# L-cystine-binding protein TcyJ (tcyJ), Escherichia coli

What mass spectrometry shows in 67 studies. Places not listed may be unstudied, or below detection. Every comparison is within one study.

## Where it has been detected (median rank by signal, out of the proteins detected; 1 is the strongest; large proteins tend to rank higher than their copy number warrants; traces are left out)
* biofilm — no. 160 of 2100 (2 studies, 160 to 170)
* cultured cells (Escherichia coli with Escherichia phage hildybeyeler) — no. 320 of 2400 (1 study)
* cultured cells — no. 280 of 1700 (56 studies, middle half 140 to 430)
* adhered cells — no. 320 of 1000 (1 study)
* cultured cells (Escherichia coli with Escherichia virus T7) — no. 590 of 2700 (1 study)
* SNU-C5 cells (Homo sapiens with Escherichia coli) — no. 4300 of 9100 (1 study)

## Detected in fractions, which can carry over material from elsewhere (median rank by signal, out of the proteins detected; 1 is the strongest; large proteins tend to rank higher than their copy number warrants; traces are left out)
* cultured cells, cell surface — no. 32 of 700 (1 study)
* cultured cells, insoluble fraction — no. 91 of 2100 (1 study)
* cultured cells, protein aggregates — no. 160 of 2400 (1 study)
* cultured cells, extracellular vesicles — no. 120 of 660 (2 studies, 61 to 180)
* cultured cells, OOPS interphase — no. 250 of 1100 (1 study)
* culture medium (Escherichia phage lambda with Escherichia coli) — no. 350 of 1500 (1 study)
* cultured cells, 30S ribosomal particles — no. 300 of 1000 (1 study)
* cultured cells, soluble fraction — no. 610 of 2100 (1 study)

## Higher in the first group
* Escherichia coli K-12 cells | editing-deficient IleRS vs wild-type IleRS, both with clpB deletion and valine added | 1.6× (n=4)
* Escherichia coli K-12 cells | editing-deficient IleRS vs wild-type IleRS, both with clpB deletion and norvaline added | 1.9× (n=4)
* Escherichia coli K-12 cells | valine added vs no addition, editing-deficient IleRS with clpB deletion | 1.7× (n=4)
* Escherichia coli K-12 cells | norvaline added vs no addition, editing-deficient IleRS with clpB deletion | 1.9× (n=4); this study has 2 more such comparisons
* Escherichia coli K-12 DH5α cells grown in M9LB medium | early stationary phase vs exponential phase | 1.6× (n=3)
* Escherichia coli K-12 MG1655 cells grown in Gutnick minimal medium and nitrogen-starved for 24 h | sdsR deletion vs wild type | 1.3× (n=3)
* human SNU-C5 colorectal cancer cells | EPEC-0 infection (2 h) vs uninfected | 9.9× (n=2)
* human SNU-C5 colorectal cancer cells | EPEC-1 infection (2 h) vs uninfected | 59× (n=2)
* human SNU-C5 colorectal cancer cells | EPEC-2 infection (2 h) vs uninfected | 39× (n=2)
* human SNU-C5 colorectal cancer cells | EPEC-1 TirAA infection (2 h) vs uninfected | 65× (n=2)

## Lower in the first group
* Escherichia coli W3110 Δrha cells carrying a rhamnose-inducible expression vector, grown in LB | periplasmic hGH production (DsbA signal peptide) vs empty vector | 8.9× (n=3)
* Escherichia coli W3110 Δrha cells carrying a rhamnose-inducible expression vector, grown in LB | periplasmic hGH production (OmpA signal peptide) vs empty vector | 8.3× (n=3)
* Escherichia coli W3110 Δrha cells carrying a rhamnose-inducible expression vector, grown in LB | periplasmic hGH production (PhoA signal peptide) vs empty vector | 15× (n=3)
* uropathogenic Escherichia coli CFT073 cells grown in MOPS glucose minimal medium | fur ryhB double deletion vs wild type, anaerobic growth | 1.7× (n=3)
* Escherichia coli K-12 cells growing in LB | 90 min outgrowth vs stationary phase (0 min) | 5.6× (n=2)
* Escherichia coli K-12 DH5α cells grown in M9LB medium | exponential phase vs lag phase | 1.4× (n=3)
* Escherichia coli ATCC 25922 grown to early stationary phase in Mueller-Hinton broth | nitroxoline-resistant mutant M1 vs wild type | 2× (n=4)
* Escherichia coli ATCC 25922 grown to early stationary phase in Mueller-Hinton broth | nitroxoline-resistant mutant M7 vs wild type | 2.3× (n=4)
* Escherichia coli ATCC 25922 grown to early stationary phase in Mueller-Hinton broth | nitroxoline-resistant mutant M10 vs wild type | 2× (n=4)
* Escherichia coli BW25113 cells grown anaerobically in LB with nitrate | tusA deletion vs wild type | 2.2× (n=3)
* Escherichia coli BW25113 cells grown in M9 minimal medium | glucose plus casamino acids vs glucose only, wild type | 2.6× (n=3)
* Escherichia coli BW25113 cells grown in M9 minimal medium | glucose plus casamino acids vs glucose only, argR deletion | 3× (n=3)
* Escherichia coli cells grown in M9 minimal medium | glucose plus casamino acids vs glucose only, strain LY177 | 2.5× (n=3)
* Escherichia coli BW25113 cells grown in Mueller Hinton broth, exponential phase | tolC ybjP double deletion vs wild type, exponential phase | 2.4× (n=3)
* Escherichia coli BW25113 cells grown in Mueller Hinton broth, stationary phase | tolC ybjP double deletion vs wild type, stationary phase | 1.7× (n=3)

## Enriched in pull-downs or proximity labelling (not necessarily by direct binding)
* probe-labelled proteins enriched from live Escherichia coli K12 ΔpdxJ cells | PL10 probe enrichment vs DMSO | 4.6× (n=3)